Translocation and assembly module subunit TamA (tamA), Escherichia coli [P0ADE4]

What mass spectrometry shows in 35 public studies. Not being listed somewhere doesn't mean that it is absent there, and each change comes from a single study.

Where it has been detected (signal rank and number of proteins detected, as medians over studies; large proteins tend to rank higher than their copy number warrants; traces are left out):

* cultured cells (Escherichia coli with Escherichia virus T7); no. 950 of 2700 (1 study)
* cultured cells; no. 1300 of 2100 (24 studies, middle half 1000 to 1300)
* biofilm; no. 1400 of 2400 (1 study)
* cultured cells (Escherichia coli with Escherichia phage hildybeyeler); no. 1600 of 2400 (1 study)

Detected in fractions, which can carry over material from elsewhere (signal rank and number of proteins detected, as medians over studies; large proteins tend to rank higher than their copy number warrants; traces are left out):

* cultured cells, outer membrane; no. 30 of 400 (1 study)
* cultured cells, membrane vesicles, gradient fraction 10; no. 51 of 1100 (1 study)
* cultured cells, membrane vesicles; no. 67 of 1500 (1 study)
* cultured cells, membrane vesicles, gradient fraction 8; no. 82 of 2000 (1 study)
* cultured cells, membrane vesicles, gradient fraction 11; no. 140 of 1900 (1 study)
* cultured cells, membrane vesicles, gradient fraction 7; no. 150 of 2000 (1 study)
* cultured cells, membrane vesicles, gradient fraction 6; no. 200 of 2000 (1 study)
* cultured cells, membranes; no. 280 of 1600 (2 studies, 220 to 340)
* cultured cells, membrane vesicles, gradient fraction 5; no. 320 of 2000 (1 study)
* cultured cells, membrane vesicles, gradient fraction 4; no. 480 of 2000 (1 study)
* cultured cells, insoluble fraction; no. 490 of 2000 (2 studies, 490 to 500)

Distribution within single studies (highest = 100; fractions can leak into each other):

* fractions of cultured cells: membrane vesicles 100, membrane vesicles, gradient fraction 10 95, membrane vesicles, gradient fraction 8 91, membrane vesicles, gradient fraction 11 66, down to membrane vesicles, gradient fraction 3 10
* fractions of cultured cells: Tris/SDS-soluble fraction 100, Tris/Triton X-100-soluble fraction 46

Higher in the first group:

* periplasmic hGH production (DsbA signal peptide) vs empty vector [Escherichia coli W3110 Δrha cells carrying a rhamnose-inducible expression vector, grown in LB]: 1.8x (n=3)
* 90 min outgrowth vs stationary phase (0 min) [Escherichia coli K-12 cells growing in LB]: 2.4x (n=2)
* sdsR deletion vs wild type [Escherichia coli K-12 MG1655 cells grown in Gutnick minimal medium and nitrogen-starved for 24 h]: 1.5x (n=3)

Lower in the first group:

* periplasmic hGH production (Hbp signal peptide) vs empty vector [Escherichia coli W3110 Δrha cells carrying a rhamnose-inducible expression vector, grown in LB]: quantified only in empty vector (n=3)
* periplasmic hGH production (OmpA signal peptide) vs empty vector [Escherichia coli W3110 Δrha cells carrying a rhamnose-inducible expression vector, grown in LB]: quantified only in empty vector (n=3)
* periplasmic hGH production (PhoA signal peptide) vs empty vector [Escherichia coli W3110 Δrha cells carrying a rhamnose-inducible expression vector, grown in LB]: quantified only in empty vector (n=3)
* fur ryhB double deletion vs wild type, anaerobic growth [uropathogenic Escherichia coli CFT073 cells grown in MOPS glucose minimal medium]: 1.6x (n=3)
* tolC ybjP double deletion vs wild type, exponential phase [Escherichia coli BW25113 cells grown in Mueller Hinton broth, exponential phase]: 1.5x (n=3)

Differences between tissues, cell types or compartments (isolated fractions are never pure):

* Tris/Triton X-100-soluble fraction vs Tris-soluble fraction [Escherichia coli K-12 MG1655 cells grown in LB to early stationary phase]: quantified only in Triton-soluble (n=3)
* Tris/SDS-soluble fraction vs Tris-soluble fraction [Escherichia coli K-12 MG1655 cells grown in LB to early stationary phase]: quantified only in SDS-soluble (n=3)